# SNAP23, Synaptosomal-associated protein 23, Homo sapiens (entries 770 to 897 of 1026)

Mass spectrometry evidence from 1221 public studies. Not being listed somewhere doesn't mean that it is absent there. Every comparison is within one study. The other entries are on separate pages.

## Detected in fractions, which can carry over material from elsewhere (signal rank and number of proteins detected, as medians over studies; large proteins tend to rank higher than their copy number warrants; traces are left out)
PC-3 cells, membranes — no. 1000 of 4600 (1 study)
PNT2 cells, membranes — no. 840 of 3000 (1 study)
nasal epithelial cells, mucus — no. 990 of 4000 (1 study)
foreskin fibroblasts, nucleus — no. 1100 of 4500 (1 study)
U2OS cells, mitochondria-enriched membranes — no. 980 of 3900 (1 study)
white matter, extracellular vesicles — no. 940 of 3500 (1 study)
induced pluripotent stem cells, mitochondria-enriched membranes — no. 940 of 3300 (1 study)
bronchial epithelial cells, mucus — no. 1100 of 4000 (1 study)
RPE1 cells, chromatin — no. 1200 of 4600 (1 study)
engineered vascular tissue, soluble extract — no. 1700 of 8100 (1 study)
BLaER1 cells, chromatin — no. 1300 of 4800 (1 study)
NB-EBC1 cells, plasma membrane — no. 1400 of 5000 (1 study)
Huh7 cells, cytoplasm — no. 1500 of 5700 (1 study)
HEK293T cells, microsomes — no. 1700 of 5600 (1 study)

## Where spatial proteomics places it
plasma membrane — U2OS cells, Flp-In 293 cells, MRC-5 cells, fibroblasts, HFFF2 cells, NCI-H322 cells, U251 cells, liver, HEK293 cells, SGBS adipocytes, SGBS preadipocytes, THP-1 cells, CFBE41o- cells, A549 cells

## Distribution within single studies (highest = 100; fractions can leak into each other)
HCC1419 cells 100, T47D cells 90, BT-20 cells 81, CAL-51 cells 80, down to HCC38 cells 49
MDA-MB-453 cells 100, HCC1937 cells 66, BT-549 cells 60, MDA-MB-231 cells 55, down to HCC2157 cells 43
Kupffer cells 100, liver sinusoidal endothelial cells 57, hepatic stellate cells 50, hepatocytes 13
ECRF24 cells 100, ACHN cells 27, Caki-1 cells 26, A-498 cells 23, down to Caki-2 cells 13
TOM-1 cells cell surface 100, SUP-B15 cells cell surface 96, BV-173 cells cell surface 53, SEM cells cell surface 49, down to RS4;11 cells cell surface 7
HEL92.1.7 cells 100, SKM-1 cells 79, OCI-AML5 cells 68, ME-1 cells 51, down to HL-60 cells 21
G-361 cells 100, SH-4 cells 77, RPMI-7951 cells 76, SK-MEL-1 cells 56, down to A375 cells 41
SU.86.86 cells 100, KYSE-270 cells 84, TT cells 30, COR-L24 cells 11
Caco-2 cells membranes 100, PNT2 cells membranes 61, SK-BR-3 cells membranes 37
fractions of trophectoderm stem cells: extracellular vesicles 100, nanovesicles 7, whole 6
U2OS cells 100, HEK293T cells 79, RPE1 cells 71, HCT116 cells 55
PH5CH hepatocytes 100, Hep3B cells 90, SNU-387 cells 78, SNU-182 cells 62, down to HLF cells 30
K562 cells 100, LPS141 cells 96, SK-MEL-2 cells 71, SK-MEL-147 cells 59, down to MCF7 cells 30
U266 cells extracellular vesicles 100, H929 cells extracellular vesicles 43, MM.1S cells extracellular vesicles 17
SW1990 cells 100, AsPC-1 cells 99, PANC-1 cells 63, Panc 10.05 cells 62, down to MIA PaCa-2 cells 45
PH5CH cells 100, PH5CH-LTm cells 99, PH5CM-LTb1 cells 97, Hep3B cells 90, down to HLF cells 30
astrocytes membranes 100, GIN31 cells membranes 97, GIN8 cells membranes 78, GIN28 cells membranes 44
MOLM-16 cells 100, K562 cells 52, NOMO-1 cells 28

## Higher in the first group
human 1BR3-hTERT immortalized fibroblasts | 6 Gy irradiation (48 h) vs untreated, in PBRM1 knockout cells | 1.4-fold (n=2)
human A673 Ewing sarcoma cells with doxycycline-inducible EWSR1-FLI1 shRNA | doxycycline-induced EWSR1-FLI1 knockdown vs untreated | 1.6-fold (n=3)
chromatin fraction of human BLaER1 cells | 24 h after induction vs uninduced, both DMSO vehicle | 2.2-fold (n=3)
blood plasma fractions of elderly patients after depletion of abundant proteins | activated platelet-rich plasma vs platelet-poor plasma | 1.6-fold (n=32)
primary normal human bronchial epithelial cells (NHBE) grown in culture | SARS-CoV-2 infection vs mock, both vehicle-treated | 1.5-fold (n=6)
cerebral organoids (35-40 days in vitro) differentiated from human induced pluripotent stem cells | schizophrenia patient-derived vs healthy control-derived | 1.5-fold (n=8)
human CHLA-10 Ewing sarcoma cells with doxycycline-inducible EWSR1-FLI1 shRNA | doxycycline-induced EWSR1-FLI1 knockdown vs untreated | 1.7-fold (n=3)
primary human coronary artery endothelial cells cultured for 7 days | 1% O2 vs 20% O2 for 7 days | 1.6-fold (n=5)
embryoid bodies differentiated from human HS980 embryonic stem cells vs human HS980 embryonic stem cells | embryoid body differentiation vs undifferentiated stem cells | 1.6-fold (n=3)
patient-derived GNS166 glioma stem cells cultured as adherent neural stem cell cultures | 5 µM FRB56 vs untreated | 1.6-fold (n=4)
human HCC827 lung adenocarcinoma cells | gefitinib-resistant HCC827/GR vs parental HCC827 | 1.7-fold (n=3)
human HCCLM3 hepatocellular carcinoma cells | TGFB1 (10 ng/mL, 48 h) vs untreated | 1.7-fold (n=3)
human HCT-116 colon cancer cells | CB093 (24 h) vs DMSO | 1.5-fold (n=4)
human FreeStyle 293-F (HEK293) suspension cells | AAV5 triple transfection (72 h) vs mock transfection | 1.9-fold (n=3)
lysosomes purified from human HEK293T cells | LYSET knockout vs wild type | 1.6-fold (n=3)
3D spheroids of primary human hepatocytes | serum-free substitute vs fetal bovine serum at seeding, 1 week culture | 1.6-fold (n=4)
human HT-1080 fibrosarcoma cells | elesclomol with CuCl2 vs vehicle (DMSO) | 1.8-fold (n=3)
human imBMEP-A immortalized bone marrow erythroid progenitor cells | day 7 vs day 0 of differentiation | 2.1-fold (n=8)
proliferative early-passage human IMR90 lung fibroblasts | DMAG-17 (3 days) vs untreated | 1.5-fold (n=3)
human induced pluripotent stem cells differentiated into keratinocytes in culture | day 17 of differentiation vs day 0 | 1.5-fold (n=5)
macrophages differentiated from human induced pluripotent stem cells | IFNγ plus LPS vs IL-4 (48 h) | 1.8-fold (n=3)
human Ff-I01 iPSCs differentiated into hepatocyte-like cells in 2D culture | day 11 of differentiation vs day 0 iPSCs | 1.3-fold (n=3)
human Ff-I01 iPSCs differentiated into hepatocyte-like cells in 2D culture | day 13 of differentiation vs day 0 iPSCs | 2.3-fold (n=3)
human Ff-I01 iPSCs differentiated into hepatocyte-like cells in 2D culture | day 17 of differentiation vs day 0 iPSCs | 3.2-fold (n=2)
human Ff-I01 iPSCs differentiated into hepatocyte-like cells in 2D culture | day 21 of differentiation vs day 0 iPSCs | 2-fold (n=3)
human K562 cells with SNORD91A gene inactivated | PMA vs untreated, in SNORD91A-inactivated cells | 1.8-fold (n=4)
lysosomes isolated by Lyso-IP from human K562 CRISPRi cells (total lysosomal extract) | MYLIP knockdown vs non-targeting control | 1.6-fold (n=3)
human KM-12 colorectal cancer cells | 100 nM CG-428 (2 h) vs DMSO | 1.7-fold (n=3)
RIPA-soluble protein fraction of human liver tissue | severe alcohol-related hepatitis vs healthy liver | 1.6-fold (n=11)
human LNCaP cells grown in charcoal-stripped serum medium | 10 nM R1881 vs ethanol vehicle | 2.8-fold (n=3)
monocyte-derived myeloid cells from healthy human blood donors vs monocytes from healthy human blood donors | M1 macrophages vs monocytes | 1.8-fold (n=3)
human MCF10A cells | TGF-β1 (10 days) vs untreated | 1.4-fold (n=2)
human MDA-MB-231 triple-negative breast cancer cells | cisplatin-resistant vs cisplatin-sensitive | 1.5-fold (n=3)
serum-free culture medium of human MDA-MB-231 breast cancer cells | palbociclib (7 days) vs DMSO | 1.3-fold (n=3)
WHO grade I meningioma tumour tissue from patients | formalin-fixed paraffin-embedded vs fresh frozen preservation | 1.5-fold (n=8)
monocyte-derived myeloid cells from healthy human blood donors | CAF-induced MDSC vs immature dendritic cells | 2-fold (n=3)
formalin-fixed paraffin-embedded pancreas tissue from people | pancreatoblastoma vs normal | 1.5-fold (n=9)
formalin-fixed paraffin-embedded pancreas tissue from people | pancreatic ductal adenocarcinoma vs normal | 1.7-fold (n=9)
human PaTu-8902 pancreatic cancer cells | 500 nM brequinar (7 days) vs DMSO | 1.5-fold (n=3)
human PaTu-8902 pancreatic cancer cells | 5 uM brequinar (7 days) vs DMSO | 1.4-fold (n=3)
human SH-SY5Y neuroblastoma cells | heterozygous USP7 knockout vs wild type, differentiated | 2-fold (n=3)
human SKBR3 cells | 10-fold excess cysteine vs complete medium (24 h) | 1.7-fold (n=3)
full-thickness skin biopsies from leg wounds of healthy older adults | 2 days after wounding vs 1 day after wounding | 1.6-fold (n=14)
human SUM159 breast cancer cells | MZ1-resistant vs parental | 1.7-fold (n=4)
laser-microdissected grey matter of temporal cortex from human post-mortem brain | semantic dementia vs non-demented controls | 1.6-fold (n=22)
culture supernatant of human THP-1 cells | TNF plus cycloheximide (4 h) vs before treatment | 4-fold (n=4)
extracellular vesicles from human U266 multiple myeloma cells vs extracellular vesicles from human MM.1s multiple myeloma cells | U266 EVs vs MM.1s EVs | 5.7-fold (n=3)
human VCaP prostate cancer cells after 2 days in hormone-deprived medium | 1 nM R1881 for 28 h vs DMSO | 1.6-fold (n=3)
human WERI-RB1 retinoblastoma cells | etoposide-resistant WERI-ETOR vs parental WERI-RB1 | 1.9-fold (n=5)

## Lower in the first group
human 22Rv1 prostate cancer cells vs human RWPE-1 benign prostate epithelial cells | 22Rv1 prostate cancer cells vs benign RWPE-1 cells, both in MEM | 1.8-fold (n=3)
primary B cells isolated from human peripheral blood and cultured | EBV infection (4 days) vs uninfected | 1.4-fold (n=3)
primary B cells isolated from human peripheral blood and cultured | EBV infection (7 days) vs uninfected | 1.5-fold (n=3)
primary B cells isolated from human peripheral blood and cultured | EBV infection (14 days) vs uninfected | 1.6-fold (n=3)
primary B cells isolated from human peripheral blood and cultured | EBV infection (28 days) vs uninfected | 1.6-fold (n=3)
human BxPC-3 pancreatic ductal adenocarcinoma cells | RS-35d (20 µM, 24 h) vs DMSO vehicle | 1.6-fold (n=3)
human cerebral organoids derived from stem cells | day 25 vs day 0 of differentiation | 3.8-fold (n=4)
human cerebral organoids derived from stem cells | day 43 vs day 0 of differentiation | 4.4-fold (n=4)
human cerebral organoids derived from stem cells | day 70 vs day 0 of differentiation | 4-fold (n=4)
human cerebral organoids derived from stem cells | day 120 vs day 0 of differentiation | 3.5-fold (n=4)
10-week cortical organoids differentiated from human induced pluripotent stem cells vs human induced pluripotent stem cells (UCLiOO017-A-1 line) | cortical organoids (IDMA medium) vs undifferentiated iPSCs | quantified only in iPSC (n=3)
human HEK293T cells | MG132 vs DMSO in cysteine-free medium | 1.6-fold (n=4)
human induced pluripotent stem cells undergoing hepatogenic differentiation | day 20 of HC3X differentiation vs day 0 undifferentiated | 1.5-fold (n=4)
hepatic progenitor cells (day 9 of differentiation) derived from human embryonic stem cells | HNF4A DNA-binding domain deletion vs wild type, at day 9 | 1.6-fold (n=4)
hepatic progenitor cells (day 9 of differentiation) derived from human embryonic stem cells | HNF4A SUMO consensus motif mutant (K365R, D367A) vs wild type, at day 9 | 1.6-fold (n=4)
immature hepatocytes (day 16 of differentiation) derived from human embryonic stem cells | HNF4A DNA-binding domain deletion vs wild type, at day 16 | 1.8-fold (n=4)
human HT-1080 fibrosarcoma cells | miR-940 overexpression vs control pre-miR transfection | 3.6-fold (n=4)
human hiPSC-derived Ngn2-induced neurons vs human hiPSCs | Ngn2-induced neurons (18 days) vs hiPSCs | 30-fold (n=2)
H9 human embryonic stem cells differentiating into induced neurons by NGN2 induction | day 4 vs day 0 of neuronal differentiation | 1.9-fold (n=2)
H9 human embryonic stem cells differentiating into induced neurons by NGN2 induction | day 6 vs day 0 of neuronal differentiation | 3.2-fold (n=2)
H9 human embryonic stem cells differentiating into induced neurons by NGN2 induction | day 8 vs day 0 of neuronal differentiation | 6.5-fold (n=2)
H9 human embryonic stem cells differentiating into induced neurons by NGN2 induction | day 10 vs day 0 of neuronal differentiation | 9.9-fold (n=2)
H9 human embryonic stem cells differentiating into induced neurons by NGN2 induction | day 12 vs day 0 of neuronal differentiation | 18-fold (n=2)
human iPSC-derived NGN2-induced glial-free excitatory neurons (igNeurons) differentiated from iPSCs | day 40 neurons vs undifferentiated iPSCs | 4.3-fold (n=3)
human iPSC-derived cells carrying doxycycline-inducible NGN2, cultured feeder-free | day 7 of neuronal induction vs undifferentiated iPSCs | 19-fold (n=3)
human iPSC-derived cells carrying doxycycline-inducible NGN2, cultured feeder-free | day 14 of neuronal induction vs undifferentiated iPSCs | 9.8-fold (n=3)
human KOLF2.1J iPSCs differentiated into neurons in culture | day 3 of neuronal differentiation vs undifferentiated iPSCs | 2.8-fold (n=5)
human KOLF2.1J iPSCs differentiated into neurons in culture | day 7 of neuronal differentiation vs undifferentiated iPSCs | quantified only in day 0 (n=5)
human KOLF2.1J iPSCs differentiated into neurons in culture | day 10 of neuronal differentiation vs undifferentiated iPSCs | quantified only in day 0 (n=5)
human KOLF2.1J iPSCs differentiated into neurons in culture | day 14 of neuronal differentiation vs undifferentiated iPSCs | quantified only in day 0 (n=5)
human KOLF2.1J iPSCs differentiated into neurons in culture | day 21 of neuronal differentiation vs undifferentiated iPSCs | quantified only in day 0 (n=5)
human NGN3-inducible iPSC-derived neurons (NGN3m line) differentiated in culture | day 3 vs day 0 of doxycycline-induced NGN3 differentiation | 2-fold (n=3)
human NGN3-inducible iPSC-derived neurons (NGN3m line) differentiated in culture | day 5 vs day 0 of doxycycline-induced NGN3 differentiation | 4.7-fold (n=3)
human NGN3-inducible iPSC-derived neurons (NGN3m line) differentiated in culture | day 5 vs day 3 of doxycycline-induced NGN3 differentiation | 2.3-fold (n=3)
human Ff-I01 iPSCs differentiated into hepatocyte-like cells in 2D culture | day 4 of differentiation vs day 0 iPSCs | 1.9-fold (n=2)
human Jurkat T cells | C646 (20 µM) vs DMSO | 9-fold (n=3)
human K029A melanoma cells | chronic BRAF-inhibitor resistant vs parental, both DMSO-treated | 1.4-fold (n=3)
lysosomes isolated by Lyso-IP from human K562 CRISPRi cells (total lysosomal extract) | ATP6V1E1 knockdown vs non-targeting control | 1.9-fold (n=3)
human LNCaP prostate cancer cells vs human RWPE-1 benign prostate epithelial cells | LNCaP prostate cancer cells vs benign RWPE-1 cells, both in MEM | 1.7-fold (n=3)
human LUHMES cells differentiated towards neurons in culture | day 15 of differentiation vs day 0, wild type | quantified only in WT day 0 (n=3)
membrane proteins from human lung adenocarcinoma cell lines | CL1-5 cell line vs CL1-0 cell line | 2.8-fold (n=3)
human MHH-ES-1 Ewing sarcoma cells with doxycycline-inducible EWSR1-FLI1 shRNA | doxycycline-induced EWSR1-FLI1 knockdown vs untreated | 2.5-fold (n=3)
human MOLM-14 acute myeloid leukemia cells | 100 nM crenolanib vs DMSO control | 1.7-fold (n=3)
extracellular vesicles secreted by human MOLM-14 acute myeloid leukemia cells | 10 nM crenolanib plus 50 nM HPI-1 vs DMSO control | 1.4-fold (n=3)
primary human myotubes differentiated in culture from skeletal muscle myoblasts in serum-free medium | day 10 vs day 1 of differentiation, with IGF1 | 1.6-fold (n=4)
3D neural stem cell spheroids derived from human SBAD2 iPSCs by neural induction vs human SBAD2 induced pluripotent stem cells | day 21 neural stem cells vs day 0 iPSCs | 5.1-fold (n=5)